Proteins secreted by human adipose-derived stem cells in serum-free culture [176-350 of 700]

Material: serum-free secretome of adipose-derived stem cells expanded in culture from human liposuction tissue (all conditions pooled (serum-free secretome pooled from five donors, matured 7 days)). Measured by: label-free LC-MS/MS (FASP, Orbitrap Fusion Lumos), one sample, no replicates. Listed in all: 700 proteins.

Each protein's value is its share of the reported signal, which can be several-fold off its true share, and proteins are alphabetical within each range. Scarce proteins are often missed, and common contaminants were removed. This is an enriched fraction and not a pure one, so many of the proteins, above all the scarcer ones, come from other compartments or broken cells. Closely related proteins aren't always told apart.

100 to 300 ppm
Gene	Description	Annotated in
ADAMTSL1	ADAMTS-like protein 1	secreted and extracellular space
AHNAK	Neuroblast differentiation-associated protein AHNAK	nucleus
ANGPTL2	Angiopoietin-related protein 2	secreted
ANGPTL4	Angiopoietin-related protein 4	secreted and extracellular space
APOD	Apolipoprotein D	secreted
APP	Amyloid-beta precursor protein	cell membrane and membrane
ATRN	Attractin	cell membrane and secreted
BASP1	Brain acid soluble protein 1	cell membrane and cell projection
BMP1	Bone morphogenetic protein 1	Golgi and secreted
CALU	Calumenin	endoplasmic reticulum and Golgi
CCN2	CCN family member 2	secreted and extracellular space
CD248	Endosialin	membrane
CFI	Complement factor I	secreted and extracellular space
COL14A1	Collagen alpha-1(XIV) chain	secreted and extracellular space
COL16A1	Collagen alpha-1(XVI) chain	secreted and extracellular space
COL18A1	Collagen alpha-1(XVIII) chain	secreted and extracellular space
COL4A2	Collagen alpha-2(IV) chain	secreted and extracellular space
COL7A1	Collagen alpha-1(VII) chain	secreted and extracellular space
CPE	Carboxypeptidase E	cytoplasmic vesicle and secretory vesicle
CTSA	Lysosomal protective protein	lysosome
DPT	Dermatopontin	secreted and extracellular space
ENPP2	Autotaxin	secreted
FAM20C	Extracellular serine/threonine protein kinase FAM20C	Golgi and secreted
FAM3C	Protein FAM3C	secreted and cytoplasmic vesicle
FAP	Prolyl endopeptidase FAP	cell surface and cell membrane
FLNC	Filamin-C	cytoplasm and membrane
GALNT2	Polypeptide N-acetylgalactosaminyltransferase 2	Golgi and secreted
GDF15	Growth/differentiation factor 15	secreted
GPC1	Glypican-1	cell membrane and endosome
GPC6	Glypican-6	cell membrane and secreted
GRN	Progranulin	secreted and lysosome
GSTO1	Glutathione S-transferase omega-1	cytoplasm and cytosol
H2AC14/H2AC12/H2AJ/…	Histone H2A type 1-J	nucleus and chromosome
H4C1	Histone H4	nucleus and chromosome
HLA-A	HLA class I histocompatibility antigen, A alpha chain	cell membrane and endoplasmic reticulum
HSPA13	Heat shock 70 kDa protein 13	microsome and endoplasmic reticulum
HSPA8	Heat shock cognate 71 kDa protein	cytoplasm and melanosome
IL6	Interleukin-6	secreted
LOXL1	Lysyl oxidase homolog 1	secreted and extracellular space
LOXL2	Lysyl oxidase homolog 2	secreted and extracellular space
MAN1A1	Mannosyl-oligosaccharide 1,2-alpha-mannosidase IA	Golgi
MANBA	Beta-mannosidase	lysosome
MDH1	Malate dehydrogenase, cytoplasmic	cytoplasm and cytosol
MRC2	C-type mannose receptor 2	membrane
MXRA8	Matrix remodeling-associated protein 8	cell membrane and cell junction
MYL12A/MYL12B/MYL9	Myosin regulatory light chain 12A	
MYL6	Myosin light polypeptide 6	
NME1	Nucleoside diphosphate kinase A	cytoplasm and nucleus
NTM	Neurotrimin	cell membrane
OAF	Out at first protein homolog	
PAMR1	Inactive serine protease PAMR1	secreted
PGK1	Phosphoglycerate kinase 1	cytoplasm and cytosol
PLAU	Urokinase-type plasminogen activator	secreted
PLIN3	Perilipin-3	lipid droplet and endosome membrane
PLS3	Plastin-3	cytoplasm
PON1	Serum paraoxonase/arylesterase 1	secreted and extracellular space
PRKCSH	Glucosidase 2 subunit beta	endoplasmic reticulum
PROS1	Vitamin K-dependent protein S	secreted
QPCT	Glutaminyl-peptide cyclotransferase	secreted
RARRES1	Retinoic acid receptor responder protein 1	membrane and secreted
RCN1	Reticulocalbin-1	endoplasmic reticulum
RRBP1	Ribosome-binding protein 1	endoplasmic reticulum
S100A11	Protein S100-A11	cytoplasm and nucleus
STC1	Stanniocalcin-1	secreted
TAGLN2	Transgelin-2	
TEP1	Telomerase protein component 1	nucleus and chromosome
TLN1	Talin-1	cell projection and ruffle membrane
TMSB4X	Thymosin beta-4	cytoplasm and cytoskeleton
TXN	Thioredoxin	nucleus and cytoplasm
UBA52/RPS27A/UBB/…	Ubiquitin-ribosomal protein eL40 fusion protein	cytoplasm and nucleus
UCHL1	Ubiquitin carboxyl-terminal hydrolase isozyme L1	cytoplasm and endoplasmic reticulum
YWHAB	14-3-3 protein beta/alpha	cytoplasm and melanosome

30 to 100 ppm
Gene	Protein name	Annotated in
ACTR3	Actin-related protein 3	cytoplasm and cytoskeleton
ADAM9	Disintegrin and metalloproteinase domain-containing protein 9	cell membrane and secreted
ALDOC	Fructose-bisphosphate aldolase C	
ANTXR1	Anthrax toxin receptor 1	cell membrane and cell projection
ANXA1	Annexin A1	nucleus and cytoplasm
ARHGDIA	Rho GDP-dissociation inhibitor 1	cytoplasm
ATP6AP2	Renin receptor	endoplasmic reticulum and lysosome
B4GAT1	Beta-1,4-glucuronyltransferase 1	Golgi
C4B/C4A	Complement C4-B	secreted and synapse
CALD1	Caldesmon	cytoplasm and cytoskeleton
CANT1	Soluble calcium-activated nucleotidase 1	endoplasmic reticulum and Golgi
CCDC80	Coiled-coil domain-containing protein 80	secreted and extracellular space
CCN5	CCN family member 5	secreted
CFL1	Cofilin-1	nucleus and cytoplasm
CHID1	Chitinase domain-containing protein 1	secreted and lysosome
CKAP4	Cytoskeleton-associated protein 4	endoplasmic reticulum and cell membrane
COL4A1	Collagen alpha-1(IV) chain	secreted and extracellular space
COL8A1	Collagen alpha-1(VIII) chain	secreted and extracellular space
COLEC12	Collectin-12	membrane
COTL1	Coactosin-like protein	cytoplasm and cytoskeleton
CTBS	Di-N-acetylchitobiase	lysosome
CXCL1	Growth-regulated alpha protein	secreted
CXCL8	Interleukin-8	secreted
DBI	Acyl-CoA-binding protein	endoplasmic reticulum and Golgi
DNAJC3	DnaJ homolog subfamily C member 3	endoplasmic reticulum
ERAP1	Endoplasmic reticulum aminopeptidase 1	endoplasmic reticulum
EXTL2	Exostosin-like 2	endoplasmic reticulum and secreted
FAM20A	Pseudokinase FAM20A	secreted and Golgi
FKBP10	Peptidyl-prolyl cis-trans isomerase FKBP10	endoplasmic reticulum
FLNB	Filamin-B	cytoplasm and cell cortex
FNDC1	Fibronectin type III domain-containing protein 1	secreted
FST	Follistatin	secreted and nucleus
FSTL3	Follistatin-related protein 3	secreted and nucleus
FUCA2	Plasma alpha-L-fucosidase	secreted
GALNT10	Polypeptide N-acetylgalactosaminyltransferase 10	Golgi
GALNT5	Polypeptide N-acetylgalactosaminyltransferase 5	Golgi
GAPDH	Glyceraldehyde-3-phosphate dehydrogenase	cytoplasm and cytosol
GAS6	Growth arrest-specific protein 6	secreted
GGH	Gamma-glutamyl hydrolase	secreted and extracellular space
GM2A	Ganglioside GM2 activator	lysosome
GNPTG	N-acetylglucosamine-1-phosphotransferase subunit gamma	secreted and Golgi
GOT2	Aspartate aminotransferase, mitochondrial	mitochondrion and cell membrane
GSTP1	Glutathione S-transferase P	cytoplasm and mitochondrion
H2BC26/H2BC21/H2BC3/…	Histone H2B type 3-B	nucleus and chromosome
HNRNPA2B1	Heterogeneous nuclear ribonucleoproteins A2/B1	nucleus and nucleoplasm
HSP90AA1	Heat shock protein HSP 90-alpha	nucleus and cytoplasm
IDH1	Isocitrate dehydrogenase [NADP] cytoplasmic	cytoplasm and cytosol
IGF2R	Cation-independent mannose-6-phosphate receptor	Golgi and endosome membrane
IGFBP2	Insulin-like growth factor-binding protein 2	secreted
IL1RAP	Interleukin-1 receptor accessory protein	cell membrane and secreted
IQGAP1	Ras GTPase-activating-like protein IQGAP1	cell membrane and nucleus
LGALS3	Galectin-3	cytoplasm and nucleus
LGMN	Legumain	lysosome
LMAN2	Vesicular integral-membrane protein VIP36	endoplasmic reticulum and Golgi
LMNB2	Lamin-B2	nucleus
LOXL3	Lysyl oxidase homolog 3	secreted and extracellular space
LTBP3	Latent-transforming growth factor beta-binding protein 3	secreted and extracellular space
MAN2A1	Alpha-mannosidase 2	Golgi
MAP3K19	Mitogen-activated protein kinase kinase kinase 19	
MFAP2	Microfibrillar-associated protein 2	secreted and extracellular space
MFAP5	Microfibrillar-associated protein 5	secreted and extracellular space
MFGE8	Lactadherin	membrane and secreted
MINPP1	Multiple inositol polyphosphate phosphatase 1	endoplasmic reticulum and secreted
NEO1	Neogenin	cell membrane
NRP2	Neuropilin-2	membrane and secreted
OLFML2B	Olfactomedin-like protein 2B	secreted
P3H1	Prolyl 3-hydroxylase 1	endoplasmic reticulum and secreted
PAPPA	Pappalysin-1	secreted
PFN1	Profilin-1	cytoplasm and cytoskeleton
PKM	Pyruvate kinase PKM	cytoplasm and nucleus
PLBD2	Putative phospholipase B-like 2	lysosome
PLXNB2	Plexin-B2	cell membrane
PODN	Podocan	secreted and extracellular space
PPP1R14B	Protein phosphatase 1 regulatory subunit 14B	cytoplasm
PRNP	Major prion protein	cell membrane and Golgi
PTGFRN	Prostaglandin F2 receptor negative regulator	endoplasmic reticulum and Golgi
RNASE4	Ribonuclease 4	secreted
RNASET2	Ribonuclease T2	secreted and lysosome
RPLP2	Large ribosomal subunit protein P2	
RPS28	Small ribosomal subunit protein eS28	cytoplasm and cytosol
SDC4	Syndecan-4	membrane and secreted
SDCBP	Syntenin-1	cell junction and focal adhesion
SERPINA3	Alpha-1-antichymotrypsin	secreted
SETD2	Histone-lysine N-methyltransferase SETD2	nucleus and chromosome
SIAE	Sialate O-acetylesterase	lysosome and cytoplasm
SOD1	Superoxide dismutase [Cu-Zn]	cytoplasm and nucleus
SPON1	Spondin-1	secreted and extracellular space
SPTAN1	Spectrin alpha chain, non-erythrocytic 1	cytoplasm and cytoskeleton
SRPX2	Sushi repeat-containing protein SRPX2	secreted and cytoplasm
SVEP1	Sushi, von Willebrand factor type A, EGF and pentraxin domain-containing protein 1	secreted and nucleus
THBS3	Thrombospondin-3	
THY1	Thy-1 membrane glycoprotein	cell membrane
TKT	Transketolase	
TNFAIP6	Tumor necrosis factor-inducible gene 6 protein	secreted
TPM1	Tropomyosin alpha-1 chain	cytoplasm and cytoskeleton
TPM3	Tropomyosin alpha-3 chain	cytoplasm and cytoskeleton
TPP1	Tripeptidyl-peptidase 1	lysosome and melanosome
UGP2	UTP--glucose-1-phosphate uridylyltransferase	cytoplasm
VCAM1	Vascular cell adhesion protein 1	cell membrane and secreted
VCP	Transitional endoplasmic reticulum ATPase	cytoplasm and cytosol
VEGFC	Vascular endothelial growth factor C	secreted
XYLT1	Xylosyltransferase 1	Golgi and secreted
YWHAG	14-3-3 protein gamma	cytoplasm and cytosol